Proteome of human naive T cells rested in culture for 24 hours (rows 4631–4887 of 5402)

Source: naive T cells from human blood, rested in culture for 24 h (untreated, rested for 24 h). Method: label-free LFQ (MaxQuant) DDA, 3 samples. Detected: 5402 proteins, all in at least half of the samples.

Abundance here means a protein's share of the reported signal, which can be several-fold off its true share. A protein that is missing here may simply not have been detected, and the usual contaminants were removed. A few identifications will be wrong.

gene name,protein name,share (ppm),found in
CCDC174,Coiled-coil domain-containing protein 174,2.9,3/3
GPLD1,Phosphatidylinositol-glycan-specific phospholipase D,2.9,2/3
LRIF1,Ligand-dependent nuclear receptor-interacting factor 1,2.9,2/3
ACTR8,Actin-related protein 8,2.9,3/3
AP5Z1,AP-5 complex subunit zeta-1,2.9,3/3
PALM2AKAP2,PALM2-AKAP2 fusion protein,2.9,2/3
ALKBH8,tRNA (carboxymethyluridine(34)-5-O)-methyltransferase ALKBH8,2.9,3/3
RBM4B,RNA-binding protein 4B,2.9,2/3
AFM,Afamin,2.9,2/3
SRBD1,S1 RNA-binding domain-containing protein 1,2.9,2/3
GALNT2,Polypeptide N-acetylgalactosaminyltransferase 2,2.8,3/3
WDR24,GATOR2 complex protein WDR24,2.8,3/3
NHLRC2,NHL repeat-containing protein 2,2.8,2/3
KAT14,Cysteine-rich protein 2-binding protein,2.8,2/3
MVK,Mevalonate kinase,2.8,3/3
YTHDF3,YTH domain-containing family protein 3,2.8,2/3
LGALS3BP,Galectin-3-binding protein,2.8,2/3
ZBTB2,Zinc finger and BTB domain-containing protein 2,2.8,2/3
SMG9,Nonsense-mediated mRNA decay factor SMG9,2.8,2/3
TSEN34,tRNA-splicing endonuclease subunit Sen34,2.8,3/3
C1RL,Complement C1r subcomponent-like protein,2.8,2/3
SNX15,Sorting nexin-15,2.8,2/3
ITGA5,Integrin alpha-5,2.8,3/3
CCDC51,Mitochondrial potassium channel,2.8,2/3
DUSP11,RNA/RNP complex-1-interacting phosphatase,2.8,2/3
ZNFX1,NFX1-type zinc finger-containing protein 1,2.8,3/3
GIPC1,PDZ domain-containing protein GIPC1,2.8,2/3
CETN3,Centrin-3,2.8,3/3
NDUFAF7,"Protein arginine methyltransferase NDUFAF7, mitochondrial",2.8,3/3
ELOVL5,Very long chain fatty acid elongase 5,2.8,2/3
MTFMT,"Methionyl-tRNA formyltransferase, mitochondrial",2.8,3/3
BRMS1L,Breast cancer metastasis-suppressor 1-like protein,2.8,2/3
ZMYM4,Zinc finger MYM-type protein 4,2.8,3/3
FAM118A,Protein FAM118A,2.8,3/3
MLLT3,Protein AF-9,2.8,2/3
EXOG,"Nuclease EXOG, mitochondrial",2.8,3/3
MARK3,MAP/microtubule affinity-regulating kinase 3,2.8,3/3
ULK3,Serine/threonine-protein kinase ULK3,2.8,3/3
PASK,PAS domain-containing serine/threonine-protein kinase,2.8,3/3
GOPC,Golgi-associated PDZ and coiled-coil motif-containing protein,2.8,2/3
HACD2,Very-long-chain (3R)-3-hydroxyacyl-CoA dehydratase 2,2.8,2/3
SIRT6,NAD-dependent protein deacylase sirtuin-6,2.8,3/3
SIRT2,NAD-dependent protein deacetylase sirtuin-2,2.8,2/3
EPB41L3,Band 4.1-like protein 3,2.8,2/3
KIAA1191,Putative monooxygenase p33MONOX,2.8,3/3
MRPL30,Large ribosomal subunit protein uL30m,2.7,2/3
BSDC1,BSD domain-containing protein 1,2.7,3/3
TRERF1,Transcriptional-regulating factor 1,2.7,3/3
VAMP5,Vesicle-associated membrane protein 5,2.7,2/3
PMS2,Mismatch repair endonuclease PMS2,2.7,3/3
C3orf38,Uncharacterized protein C3orf38,2.7,2/3
CNDP1,Beta-Ala-His dipeptidase,2.7,2/3
ZFYVE19,Abscission/NoCut checkpoint regulator,2.7,3/3
NFX1,Transcriptional repressor NF-X1,2.7,2/3
SPG11,Spatacsin,2.7,2/3
TSEN15,tRNA-splicing endonuclease subunit Sen15,2.7,3/3
MPC2,Mitochondrial pyruvate carrier 2,2.7,3/3
UBAP1,Ubiquitin-associated protein 1,2.7,2/3
BNIP2,BCL2/adenovirus E1B 19 kDa protein-interacting protein 2,2.7,2/3
CASC3,Protein CASC3,2.7,2/3
BOLA3,BolA-like protein 3,2.7,3/3
PAXIP1,PAX-interacting protein 1,2.7,2/3
EMC8,ER membrane protein complex subunit 8,2.7,2/3
RAB33A,Ras-related protein Rab-33A,2.7,2/3
MBLAC2,Acyl-coenzyme A thioesterase MBLAC2,2.7,2/3
RAB28,Ras-related protein Rab-28,2.7,2/3
MED9,Mediator of RNA polymerase II transcription subunit 9,2.7,3/3
MICALL1,MICAL-like protein 1,2.7,3/3
PLVAP,Plasmalemma vesicle-associated protein,2.7,2/3
LAIR1,Leukocyte-associated immunoglobulin-like receptor 1,2.6,2/3
USP36,Ubiquitin carboxyl-terminal hydrolase 36,2.6,2/3
TFB1M,"Dimethyladenosine transferase 1, mitochondrial",2.6,3/3
ETNK1,Ethanolamine kinase 1,2.6,3/3
ABTB3,Ankyrin repeat- and BTB/POZ domain-containing protein 3,2.6,3/3
MED6,Mediator of RNA polymerase II transcription subunit 6,2.6,2/3
RAB24,Ras-related protein Rab-24,2.6,2/3
UBR2,E3 ubiquitin-protein ligase UBR2,2.6,3/3
CORO2A,Coronin-2A,2.6,2/3
SLMAP,Sarcolemmal membrane-associated protein,2.6,2/3
CCNY,Cyclin-Y,2.6,2/3
BRAF,Serine/threonine-protein kinase B-raf,2.6,3/3
ASCC1,Activating signal cointegrator 1 complex subunit 1,2.6,3/3
AFF1,AF4/FMR2 family member 1,2.6,2/3
RWDD4,RWD domain-containing protein 4,2.6,3/3
CBX7,Chromobox protein homolog 7,2.6,3/3
KANK1,KN motif and ankyrin repeat domain-containing protein 1,2.6,2/3
KMT2E,Inactive histone-lysine N-methyltransferase 2E,2.6,2/3
MED18,Mediator of RNA polymerase II transcription subunit 18,2.6,2/3
PYCR3,Pyrroline-5-carboxylate reductase 3,2.6,2/3
NDUFV3,"NADH dehydrogenase [ubiquinone] flavoprotein 3, mitochondrial",2.6,2/3
TAF8,Transcription initiation factor TFIID subunit 8,2.6,2/3
TTC33,Tetratricopeptide repeat protein 33,2.6,3/3
UXT,Protein UXT,2.6,2/3
SKAP2,Src kinase-associated phosphoprotein 2,2.6,3/3
DENND4A,C-myc promoter-binding protein,2.6,2/3
RNF7,RING-box protein 2,2.6,2/3
MAD2L1BP,MAD2L1-binding protein,2.5,2/3
FBXW11/BTRC,F-box/WD repeat-containing protein 11,2.5,3/3
APOBEC3F,DNA dC->dU-editing enzyme APOBEC-3F,2.5,3/3
PDLIM7,PDZ and LIM domain protein 7,2.5,3/3
RMND1,Required for meiotic nuclear division protein 1 homolog,2.5,3/3
GNAQ,Guanine nucleotide-binding protein G(q) subunit alpha,2.5,3/3
RAB5A,Ras-related protein Rab-5A,2.5,2/3
ZNF524,Zinc finger protein 524,2.5,3/3
COMTD1,Catechol O-methyltransferase domain-containing protein 1,2.5,3/3
IGHD,Immunoglobulin heavy constant delta,2.5,2/3
SPATA2L,Spermatogenesis-associated protein 2-like protein,2.5,3/3
NCEH1,Neutral cholesterol ester hydrolase 1,2.5,2/3
CIC,Protein capicua homolog,2.5,3/3
C1orf50,Uncharacterized protein C1orf50,2.5,3/3
MANBA,Beta-mannosidase,2.5,2/3
ARMH3,Armadillo-like helical domain-containing protein 3,2.5,3/3
PTK2,Focal adhesion kinase 1,2.5,2/3
WDSUB1,"WD repeat, SAM and U-box domain-containing protein 1",2.5,3/3
PREPL,Prolyl endopeptidase-like,2.5,2/3
MAP1LC3B/MAP1LC3B2/MAP1LC3A,Microtubule-associated protein 1 light chain 3 beta,2.5,3/3
SSNA1,Microtubule nucleation factor SSNA1,2.5,2/3
ZNF845,Zinc finger protein 845,2.4,2/3
CHD1,Chromodomain-helicase-DNA-binding protein 1,2.4,2/3
RP9,Retinitis pigmentosa 9 protein,2.4,2/3
RPP14,Ribonuclease P protein subunit p14,2.4,3/3
SAR1B,Small COPII coat GTPase SAR1B,2.4,2/3
MED25,Mediator of RNA polymerase II transcription subunit 25,2.4,2/3
ATF1,Cyclic AMP-dependent transcription factor ATF-1,2.4,2/3
LDAH,Lipid droplet-associated hydrolase,2.4,3/3
PLEKHO1,Pleckstrin homology domain-containing family O member 1,2.4,2/3
ZNF428,Zinc finger protein 428,2.4,2/3
SCARB2,Lysosome membrane protein 2,2.4,2/3
PTRHD1,Putative peptidyl-tRNA hydrolase PTRHD1,2.4,2/3
ABCD2,ATP-binding cassette sub-family D member 2,2.4,2/3
TAF9B,Transcription initiation factor TFIID subunit 9B,2.4,3/3
NUDT3,Diphosphoinositol polyphosphate phosphohydrolase 1,2.4,2/3
DNMT3A,DNA (cytosine-5)-methyltransferase 3A,2.4,3/3
ALG6,"Dolichyl pyrophosphate Man9GlcNAc2 alpha-1,3-glucosyltransferase",2.4,3/3
TXLNG,Gamma-taxilin,2.4,2/3
GTF2H3,General transcription factor IIH subunit 3,2.4,2/3
ZNF451,E3 SUMO-protein ligase ZNF451,2.4,2/3
B3GLCT,"Beta-1,3-glucosyltransferase",2.4,3/3
MPRIP,Myosin phosphatase Rho interacting protein,2.4,3/3
DEFA3/DEFA1,Neutrophil defensin 3,2.4,2/3
HAUS5,HAUS augmin-like complex subunit 5,2.4,2/3
GRK5,G protein-coupled receptor kinase 5,2.4,3/3
HEATR3,HEAT repeat-containing protein 3,2.4,2/3
TRIM32,E3 ubiquitin-protein ligase TRIM32,2.4,2/3
PPP4R1,Serine/threonine-protein phosphatase 4 regulatory subunit 1,2.4,2/3
BRAP,BRCA1-associated protein,2.4,2/3
TOR2A,Torsin-2A,2.4,3/3
AACS,Acetoacetyl-CoA synthetase,2.4,3/3
COG4,Conserved oligomeric Golgi complex subunit 4,2.3,3/3
TMEM222,Transmembrane protein 222,2.3,3/3
ACTR6,Actin-related protein 6,2.3,3/3
NAT1,Arylamine N-acetyltransferase 1,2.3,3/3
UBAC2,Ubiquitin-associated domain-containing protein 2,2.3,2/3
ZNF292,Zinc finger protein 292,2.3,2/3
MRM3,"rRNA methyltransferase 3, mitochondrial",2.3,2/3
COA5,Cytochrome c oxidase assembly factor 5,2.3,3/3
CLIC4,Chloride intracellular channel protein 4,2.3,3/3
MON1B,Vacuolar fusion protein MON1 homolog B,2.3,3/3
ACOT8,Acyl-coenzyme A thioesterase 8,2.3,3/3
MRPL51,Large ribosomal subunit protein mL51,2.3,2/3
BPI,Bactericidal permeability-increasing protein,2.3,3/3
ACTR3B,Actin-related protein 3B,2.3,2/3
SNUPN,Snurportin-1,2.3,2/3
ZCCHC17,Zinc finger CCHC domain-containing protein 17,2.3,2/3
FBXO38,F-box only protein 38,2.3,2/3
PZP,Pregnancy zone protein,2.3,3/3
SIRT7,NAD-dependent protein deacetylase sirtuin-7,2.3,2/3
EMC4,ER membrane protein complex subunit 4,2.3,2/3
DEAF1,Deformed epidermal autoregulatory factor 1 homolog,2.3,3/3
FBXL8,F-box/LRR-repeat protein 8,2.3,2/3
ZNF668,Zinc finger protein 668,2.3,2/3
DHX33,ATP-dependent RNA helicase DHX33,2.3,2/3
VPS41,Vacuolar protein sorting-associated protein 41 homolog,2.3,2/3
TAB2,TGF-beta-activated kinase 1 and MAP3K7-binding protein 2,2.3,2/3
COA4,"Cytochrome c oxidase assembly factor 4 homolog, mitochondrial",2.3,2/3
UBE2H,Ubiquitin-conjugating enzyme E2 H,2.3,2/3
CTC1,CST complex subunit CTC1,2.3,2/3
RMDN3,Regulator of microtubule dynamics protein 3,2.2,2/3
YAF2,YY1-associated factor 2,2.2,3/3
GPS2,G protein pathway suppressor 2,2.2,2/3
ALG11,"GDP-Man:Man(3)GlcNAc(2)-PP-Dol alpha-1,2-mannosyltransferase",2.2,2/3
FAM135B,Protein FAM135B,2.2,2/3
BPNT2,"Golgi-resident adenosine 3',5'-bisphosphate 3'-phosphatase",2.2,2/3
MTFR1L,Mitochondrial fission regulator 1-like,2.2,2/3
TUT1,Speckle targeted PIP5K1A-regulated poly(A) polymerase,2.2,3/3
POP4,Ribonuclease P protein subunit p29,2.2,2/3
RGS3,Regulator of G-protein signaling 3,2.2,2/3
STN1,CST complex subunit STN1,2.2,3/3
ARMC6,Armadillo repeat-containing protein 6,2.2,2/3
RALB,Ras-related protein Ral-B,2.2,2/3
ALMS1,Centrosome-associated protein ALMS1,2.2,2/3
TRAV17,T cell receptor alpha variable 17,2.2,2/3
IFITM2,Interferon-induced transmembrane protein 2,2.2,2/3
COX15,Heme A synthase COX15,2.2,2/3
TMEM230,Transmembrane protein 230,2.2,2/3
DNAJC10,DnaJ homolog subfamily C member 10,2.2,3/3
ARMCX3,Armadillo repeat-containing X-linked protein 3,2.2,2/3
DGCR8,Microprocessor complex subunit DGCR8,2.2,2/3
SGK3,Serine/threonine-protein kinase Sgk3,2.2,2/3
SEC11C,Signal peptidase complex catalytic subunit SEC11C,2.2,2/3
SLC7A6OS,Probable RNA polymerase II nuclear localization protein SLC7A6OS,2.2,2/3
CFAP36,Cilia- and flagella-associated protein 36,2.2,2/3
IFIT1,Antiviral innate immune response effector IFIT1,2.2,3/3
CPTP,Ceramide-1-phosphate transfer protein,2.2,2/3
TEX264,Testis-expressed protein 264,2.2,2/3
SZRD1,SUZ RNA-binding domain-containing,2.2,2/3
NFKBIE,NF-kappa-B inhibitor epsilon,2.2,3/3
EXOC6,Exocyst complex component 6,2.2,3/3
SETDB1,Histone-lysine N-methyltransferase SETDB1,2.1,2/3
TAOK1,Serine/threonine-protein kinase TAO1,2.1,2/3
CAND2,Cullin-associated NEDD8-dissociated protein 2,2.1,3/3
HINT3,Adenosine 5'-monophosphoramidase HINT3,2.1,3/3
LTB,Lymphotoxin-beta,2.1,2/3
CLASRP,CLK4-associating serine/arginine rich protein,2.1,2/3
GPRIN3,G protein-regulated inducer of neurite outgrowth 3,2.1,2/3
MTERF4,"Transcription termination factor 4, mitochondrial",2.1,3/3
STARD10,START domain-containing protein 10,2.1,3/3
ZFPL1,Zinc finger protein-like 1,2.1,2/3
AAR2,Protein AAR2 homolog,2.1,3/3
RASSF3,Ras association domain-containing protein 3,2.1,3/3
KAT2A,Histone acetyltransferase KAT2A,2.1,2/3
KIF13B,Kinesin-like protein KIF13B,2.1,2/3
LAT,Linker for activation of T-cells family member 1,2.1,2/3
KXD1,KxDL motif-containing protein 1,2.1,2/3
MED22,Mediator of RNA polymerase II transcription subunit 22,2.1,2/3
ABCC1,Multidrug resistance-associated protein 1,2.1,2/3
CDK2AP1/CDK2AP2,Cyclin-dependent kinase 2-associated protein 1,2.1,2/3
SCO2,"Protein SCO2 homolog, mitochondrial",2.1,3/3
CCDC82,Coiled-coil domain-containing protein 82,2.1,3/3
SSH3,Protein phosphatase Slingshot homolog 3,2.1,3/3
EP300,Histone acetyltransferase p300,2.1,2/3
CEMIP2,Cell surface hyaluronidase CEMIP2,2.1,2/3
TRMT5,tRNA (guanine(37)-N(1))-methyltransferase,2.1,3/3
BET1,BET1 homolog,2.1,2/3
PRXL2A,Peroxiredoxin-like 2A,2.1,2/3
DHRS11,Dehydrogenase/reductase SDR family member 11,2.1,3/3
PLS1,Plastin-1,2.1,2/3
OSBPL3,Oxysterol-binding protein-related protein 3,2,2/3
NAA30,N-alpha-acetyltransferase 30,2,3/3
CSNK1G2/CSNK1G3,Casein kinase I isoform gamma-2,2,2/3
PTRH1,Peptidyl-tRNA hydrolase,2,2/3
LIN54,Protein lin-54 homolog,2,3/3
HMGCS1,"Hydroxymethylglutaryl-CoA synthase, cytoplasmic",2,2/3
SIRT1,NAD-dependent protein deacetylase sirtuin-1,2,2/3
ZSCAN26,Zinc finger and SCAN domain-containing protein 26,2,2/3
CIR1,Corepressor interacting with RBPJ 1,2,3/3
RAF1,RAF proto-oncogene serine/threonine-protein kinase,2,2/3
RRAS2,Ras-related protein R-Ras2,2,3/3
TRMT2A,tRNA (uracil-5-)-methyltransferase homolog A,2,2/3
TERF1,Telomeric repeat-binding factor 1,2,2/3
SLC66A3,Solute carrier family 66 member 3,2,3/3
WASHC3,WASH complex subunit 3,2,3/3
FARS2,"Phenylalanine--tRNA ligase, mitochondrial",2,3/3
PC,"Pyruvate carboxylase, mitochondrial",2,2/3
MORF4L2,Mortality factor 4-like protein 2,2,2/3
TCIRG1,V-type proton ATPase 116 kDa subunit a 3,2,2/3
GTF2H4,General transcription factor IIH subunit 4,2,2/3